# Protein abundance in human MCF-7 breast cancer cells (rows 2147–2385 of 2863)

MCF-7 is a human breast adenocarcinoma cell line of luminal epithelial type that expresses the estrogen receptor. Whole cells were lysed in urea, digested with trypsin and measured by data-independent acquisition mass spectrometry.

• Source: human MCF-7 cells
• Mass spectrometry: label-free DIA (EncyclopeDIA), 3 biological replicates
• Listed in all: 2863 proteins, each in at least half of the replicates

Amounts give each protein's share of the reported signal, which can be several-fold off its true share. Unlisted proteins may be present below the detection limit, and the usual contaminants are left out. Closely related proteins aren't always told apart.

| gene | protein name | share (ppm) |
| --- | --- | --- |
| NUP188 | Nucleoporin NUP188 | 20 |
| CRK | Adapter molecule crk | 20 |
| PLPBP | Pyridoxal phosphate homeostasis protein | 20 |
| UHRF2 | E3 ubiquitin-protein ligase UHRF2 | 20 |
| RBM26 | RNA-binding protein 26 | 20 |
| ANKFY1 | Rabankyrin-5 | 20 |
| SLC4A1AP | Kanadaptin | 20 |
| YES1 | Tyrosine-protein kinase Yes | 20 |
| LAS1L | Ribosomal biogenesis protein LAS1L | 20 |
| IMPA1 | Inositol monophosphatase 1 | 20 |
| VPS33B | Vacuolar protein sorting-associated protein 33B | 20 |
| COPS7A | COP9 signalosome complex subunit 7a | 20 |
| HDGFL2 | Hepatoma-derived growth factor-related protein 2 | 20 |
| PANK4 | 4'-phosphopantetheine phosphatase | 19 |
| NUP85 | Nuclear pore complex protein Nup85 | 19 |
| GRN | Progranulin | 19 |
| PRKAG1 | 5'-AMP-activated protein kinase subunit gamma-1 | 19 |
| DNASE2 | Deoxyribonuclease-2-alpha | 19 |
| ASPH | Aspartyl/asparaginyl beta-hydroxylase | 19 |
| CA12 | Carbonic anhydrase 12 | 19 |
| AFG3L2 | Mitochondrial inner membrane m-AAA protease component AFG3L2 | 19 |
| MAK16 | Protein MAK16 homolog | 19 |
| HMOX2 | Heme oxygenase 2 | 19 |
| CDK2 | Cyclin-dependent kinase 2 | 19 |
| STK39 | STE20/SPS1-related proline-alanine-rich protein kinase | 19 |
| CRNKL1 | Crooked neck-like protein 1 | 19 |
| UBQLN2 | Ubiquilin-2 | 19 |
| WASF2 | Actin-binding protein WASF2 | 19 |
| SMARCA2 | SWI/SNF-related matrix-associated actin-dependent regulator of chromatin subfamily A member 2 | 19 |
| DDX20 | Probable ATP-dependent RNA helicase DDX20 | 19 |
| RPRD2 | Regulation of nuclear pre-mRNA domain-containing protein 2 | 18 |
| PDIA5 | Protein disulfide-isomerase A5 | 18 |
| HLA-H | Putative HLA class I histocompatibility antigen, alpha chain H | 18 |
| NCLN | BOS complex subunit NCLN | 18 |
| DNTTIP2 | Deoxynucleotidyltransferase terminal-interacting protein 2 | 18 |
| ARMCX3 | Armadillo repeat-containing X-linked protein 3 | 18 |
| IRF2BP2 | Interferon regulatory factor 2-binding protein 2 | 18 |
| RRS1 | Ribosome biogenesis regulatory protein homolog | 18 |
| CDK4 | Cyclin-dependent kinase 4 | 18 |
| RHOG | Rho-related GTP-binding protein RhoG | 18 |
| NCDN | Neurochondrin | 18 |
| SNW1 | SNW domain-containing protein 1 | 18 |
| ZC3H11A | Zinc finger CCCH domain-containing protein 11A | 18 |
| NUP160 | Nuclear pore complex protein Nup160 | 18 |
| POLD1 | DNA polymerase delta catalytic subunit | 18 |
| DPYSL5 | Dihydropyrimidinase-related protein 5 | 18 |
| USP6 | Ubiquitin carboxyl-terminal hydrolase 6 | 18 |
| SKIC3 | Superkiller complex protein 3 | 18 |
| BPTF | Nucleosome-remodeling factor subunit BPTF | 18 |
| TPRN | Taperin | 18 |
| SAMHD1 | Deoxynucleoside triphosphate triphosphohydrolase SAMHD1 | 18 |
| PRP4K | Serine/threonine-protein kinase PRP4 homolog | 18 |
| SAP30BP | SAP30-binding protein | 18 |
| TSG101 | Tumor susceptibility gene 101 protein | 18 |
| NOP10 | H/ACA ribonucleoprotein complex subunit 3 | 18 |
| MAP1B | Microtubule-associated protein 1B | 18 |
| NUP43 | Nucleoporin Nup43 | 18 |
| RIF1 | Telomere-associated protein RIF1 | 17 |
| TXLNG | Gamma-taxilin | 17 |
| JMJD6 | Bifunctional arginine demethylase and lysyl-hydroxylase JMJD6 | 17 |
| ETHE1 | Persulfide dioxygenase ETHE1, mitochondrial | 17 |
| CNOT2 | CCR4-NOT transcription complex subunit 2 | 17 |
| RPAP3 | RNA polymerase II-associated protein 3 | 17 |
| PCK1 | Phosphoenolpyruvate carboxykinase, cytosolic [GTP] | 17 |
| ZRANB2 | Zinc finger Ran-binding domain-containing protein 2 | 17 |
| PDK3 | [Pyruvate dehydrogenase (acetyl-transferring)] kinase isozyme 3, mitochondrial | 17 |
| ALAD | Delta-aminolevulinic acid dehydratase | 17 |
| HBS1L | HBS1-like protein | 17 |
| SMNDC1 | Survival of motor neuron-related-splicing factor 30 | 17 |
| UBA6 | Ubiquitin-like modifier-activating enzyme 6 | 17 |
| ABRACL | Costars family protein ABRACL | 17 |
| PPP6R3 | Serine/threonine-protein phosphatase 6 regulatory subunit 3 | 17 |
| CDK11B | Cyclin-dependent kinase 11B | 17 |
| HK2 | Hexokinase-2 | 17 |
| POLD2 | DNA polymerase delta subunit 2 | 17 |
| CZIB | CXXC motif containing zinc binding protein | 17 |
| EXOSC5 | Exosome complex component RRP46 | 17 |
| ATP2C1 | Calcium-transporting ATPase type 2C member 1 | 17 |
| CHAMP1 | Chromosome alignment-maintaining phosphoprotein 1 | 17 |
| GALNT4 | Polypeptide N-acetylgalactosaminyltransferase 4 | 17 |
| CCDC22 | Coiled-coil domain-containing protein 22 | 17 |
| TSNAX | Translin-associated protein X | 17 |
| RBM10 | RNA-binding protein 10 | 17 |
| LBR | Delta(14)-sterol reductase LBR | 17 |
| TOLLIP | Toll-interacting protein | 17 |
| UBR5 | E3 ubiquitin-protein ligase UBR5 | 17 |
| ZC3H18 | Zinc finger CCCH domain-containing protein 18 | 17 |
| PPIL4 | Peptidyl-prolyl cis-trans isomerase-like 4 | 17 |
| OGT | UDP-N-acetylglucosamine--peptide N-acetylglucosaminyltransferase 110 kDa subunit | 16 |
| PPM1B | Protein phosphatase 1B | 16 |
| ARFGEF3 | Brefeldin A-inhibited guanine nucleotide-exchange protein 3 | 16 |
| EPHA2 | Ephrin type-A receptor 2 | 16 |
| EFL1 | Elongation factor-like GTPase 1 | 16 |
| TJP3 | Tight junction protein ZO-3 | 16 |
| PAK1 | Serine/threonine-protein kinase PAK 1 | 16 |
| FIP1L1 | Pre-mRNA 3'-end-processing factor FIP1 | 16 |
| SENP3 | Sentrin-specific protease 3 | 16 |
| RFC1 | Replication factor C subunit 1 | 16 |
| RING1 | E3 ubiquitin-protein ligase RING1 | 16 |
| GAK | Cyclin-G-associated kinase | 16 |
| IPO8 | Importin-8 | 16 |
| GTF3C1 | General transcription factor 3C polypeptide 1 | 16 |
| POLR1A | DNA-directed RNA polymerase I subunit RPA1 | 16 |
| CUX1 | Homeobox protein cut-like 1 | 16 |
| RSF1 | Remodeling and spacing factor 1 | 16 |
| DBT | Lipoamide acyltransferase component of branched-chain alpha-keto acid dehydrogenase complex, mitochondrial | 16 |
| TXLNA | Alpha-taxilin | 16 |
| CD59 | CD59 glycoprotein | 16 |
| FERMT2 | Fermitin family homolog 2 | 16 |
| TOM1 | Target of Myb1 membrane trafficking protein | 16 |
| BABAM2 | BRISC and BRCA1-A complex member 2 | 16 |
| ALDH2 | Aldehyde dehydrogenase, mitochondrial | 16 |
| CPOX | Oxygen-dependent coproporphyrinogen-III oxidase, mitochondrial | 15 |
| CHORDC1 | Cysteine and histidine-rich domain-containing protein 1 | 15 |
| IRS4 | Insulin receptor substrate 4 | 15 |
| ATAD1 | Outer mitochondrial transmembrane helix translocase | 15 |
| IGF2BP3 | Insulin-like growth factor 2 mRNA-binding protein 3 | 15 |
| MRPS14 | Small ribosomal subunit protein uS14m | 15 |
| TBC1D15 | TBC1 domain family member 15 | 15 |
| MLF2 | Myeloid leukemia factor 2 | 15 |
| LSM12 | Protein LSM12 | 15 |
| SVIL | Supervillin | 15 |
| IRF2BPL | Probable E3 ubiquitin-protein ligase IRF2BPL | 15 |
| TARS2 | Threonine--tRNA ligase, mitochondrial | 15 |
| HECTD1 | E3 ubiquitin-protein ligase HECTD1 | 15 |
| YTHDC1 | YTH domain-containing protein 1 | 15 |
| MRPS18B | Small ribosomal subunit protein mS40 | 15 |
| CPM | Carboxypeptidase M | 15 |
| ANK3 | Ankyrin-3 | 15 |
| SNCG | Gamma-synuclein | 15 |
| CCDC43 | Coiled-coil domain-containing protein 43 | 15 |
| EVPL | Envoplakin | 15 |
| CDC40 | Pre-mRNA-processing factor 17 | 15 |
| QKI | KH domain-containing RNA-binding protein QKI | 15 |
| TCEAL4 | Transcription elongation factor A protein-like 4 | 15 |
| AQR | RNA helicase aquarius | 15 |
| SON | Protein SON | 15 |
| TSEN34 | tRNA-splicing endonuclease subunit Sen34 | 15 |
| PIN1 | Peptidyl-prolyl cis-trans isomerase NIMA-interacting 1 | 15 |
| PDLIM7 | PDZ and LIM domain protein 7 | 15 |
| RXRA | Retinoic acid receptor RXR-alpha | 15 |
| ABCF3 | ATP-binding cassette sub-family F member 3 | 15 |
| PCM1 | Pericentriolar material 1 protein | 15 |
| EXOC2 | Exocyst complex component 2 | 15 |
| MRPS2 | Small ribosomal subunit protein uS2m | 15 |
| CMSS1 | Protein CMSS1 | 14 |
| LARP7 | La-related protein 7 | 14 |
| BMS1 | Ribosome biogenesis protein BMS1 homolog | 14 |
| SERPINB5 | Serpin B5 | 14 |
| ATG4B | Cysteine protease ATG4B | 14 |
| POLD3 | DNA polymerase delta subunit 3 | 14 |
| GSK3A | Glycogen synthase kinase-3 alpha | 14 |
| CUL2 | Cullin-2 | 14 |
| MRPL28 | Large ribosomal subunit protein bL28m | 14 |
| ROCK2 | Rho-associated protein kinase 2 | 14 |
| EHMT1 | Histone-lysine N-methyltransferase EHMT1 | 14 |
| RAB22A | Ras-related protein Rab-22A | 14 |
| CCDC86 | Coiled-coil domain-containing protein 86 | 14 |
| GBF1 | Golgi-specific brefeldin A-resistance guanine nucleotide exchange factor 1 | 14 |
| PSPH | Phosphoserine phosphatase | 14 |
| GPHN | Gephyrin | 14 |
| SIL1 | Nucleotide exchange factor SIL1 | 14 |
| MYO1E | Unconventional myosin-Ie | 14 |
| THOC2 | THO complex subunit 2 | 14 |
| GLRX | Glutaredoxin-1 | 14 |
| AKAP1 | A-kinase anchor protein 1, mitochondrial | 14 |
| HTRA2 | Serine protease HTRA2, mitochondrial | 14 |
| SLC25A22 | Mitochondrial glutamate carrier 1 | 14 |
| NAA16 | N-alpha-acetyltransferase 16, NatA auxiliary subunit | 14 |
| RCL1 | RNA 3'-terminal phosphate cyclase-like protein | 14 |
| CLPP | ATP-dependent Clp protease proteolytic subunit, mitochondrial | 14 |
| TLE3 | Transducin-like enhancer protein 3 | 14 |
| POLR2L | DNA-directed RNA polymerases I, II, and III subunit RPABC5 | 14 |
| SCPEP1 | Retinoid-inducible serine carboxypeptidase | 14 |
| SCYL2 | SCY1-like protein 2 | 14 |
| SLK | STE20-like serine/threonine-protein kinase | 14 |
| LSM14A | Protein LSM14 homolog A | 13 |
| NSUN5 | 28S rRNA (cytosine-C(5))-methyltransferase | 13 |
| PTCD3 | Small ribosomal subunit protein mS39 | 13 |
| PRCP | Lysosomal Pro-X carboxypeptidase | 13 |
| NOC2L | Nucleolar complex protein 2 homolog | 13 |
| UROD | Uroporphyrinogen decarboxylase | 13 |
| PARVA | Alpha-parvin | 13 |
| CBX8 | Chromobox protein homolog 8 | 13 |
| MRPL1 | Large ribosomal subunit protein uL1m | 13 |
| SLC7A1 | High affinity cationic amino acid transporter 1 | 13 |
| IGF2BP1 | Insulin-like growth factor 2 mRNA-binding protein 1 | 13 |
| WDR36 | WD repeat-containing protein 36 | 13 |
| VANGL1 | Vang-like protein 1 | 13 |
| MIA3 | Transport and Golgi organization protein 1 homolog | 13 |
| PODXL | Podocalyxin | 13 |
| KPNA4 | Importin subunit alpha-3 | 13 |
| OAS1 | 2'-5'-oligoadenylate synthase 1 | 13 |
| DNAJC10 | DnaJ homolog subfamily C member 10 | 13 |
| RNF2 | E3 ubiquitin-protein ligase RING2 | 13 |
| NUP37 | Nucleoporin Nup37 | 13 |
| YKT6 | Synaptobrevin homolog YKT6 | 13 |
| CLASP2 | CLIP-associating protein 2 | 13 |
| RNF20 | E3 ubiquitin-protein ligase BRE1A | 13 |
| DHPS | Deoxyhypusine synthase | 13 |
| TANC2 | Protein TANC2 | 13 |
| BAZ1A | Bromodomain adjacent to zinc finger domain protein 1A | 13 |
| AACS | Acetoacetyl-CoA synthetase | 13 |
| PRSS23 | Serine protease 23 | 13 |
| ASPSCR1 | Tether containing UBX domain for GLUT4 | 13 |
| SCD | Stearoyl-CoA desaturase | 13 |
| BAG2 | BAG family molecular chaperone regulator 2 | 13 |
| SQLE | Squalene monooxygenase | 13 |
| NCEH1 | Neutral cholesterol ester hydrolase 1 | 13 |
| MVB12A | Multivesicular body subunit 12A | 13 |
| ANAPC1 | Anaphase-promoting complex subunit 1 | 12 |
| ZNF217 | Zinc finger protein 217 | 12 |
| AFDN | Afadin | 12 |
| MRPL24 | Large ribosomal subunit protein uL24m | 12 |
| CHAF1B | Chromatin assembly factor 1 subunit B | 12 |
| EXOC7 | Exocyst complex component 7 | 12 |
| MAP1S | Microtubule-associated protein 1S | 12 |
| UTP15 | U3 small nucleolar RNA-associated protein 15 homolog | 12 |
| BAG5 | BAG family molecular chaperone regulator 5 | 12 |
| SUN1 | SUN domain-containing protein 1 | 12 |
| COA7 | Cytochrome c oxidase assembly factor 7 | 12 |
| GLYR1 | Cytokine-like nuclear factor N-PAC | 12 |
| KLC4 | Kinesin light chain 4 | 12 |
| PPP1R3D | Protein phosphatase 1 regulatory subunit 3D | 12 |
| WASHC2A | WASH complex subunit 2A | 12 |
| CTNNBL1 | Beta-catenin-like protein 1 | 12 |
| RRP1 | Ribosomal RNA processing protein 1 homolog A | 12 |
| STAM | Signal transducing adapter molecule 1 | 12 |
| PIP4K2A | Phosphatidylinositol 5-phosphate 4-kinase type-2 alpha | 12 |
| POGZ | Pogo transposable element with ZNF domain | 12 |
| LANCL2 | LanC-like protein 2 | 12 |
| HNRNPLL | Heterogeneous nuclear ribonucleoprotein L-like | 12 |
| PNPLA6 | Patatin-like phospholipase domain-containing protein 6 | 12 |
| COPS5 | COP9 signalosome complex subunit 5 | 12 |
| TTC1 | Tetratricopeptide repeat protein 1 | 12 |
| MLYCD | Malonyl-CoA decarboxylase, mitochondrial | 12 |
| QTRT2 | Queuine tRNA-ribosyltransferase accessory subunit 2 | 12 |
| PPP6R1 | Serine/threonine-protein phosphatase 6 regulatory subunit 1 | 12 |
| DNAJC21 | DnaJ homolog subfamily C member 21 | 12 |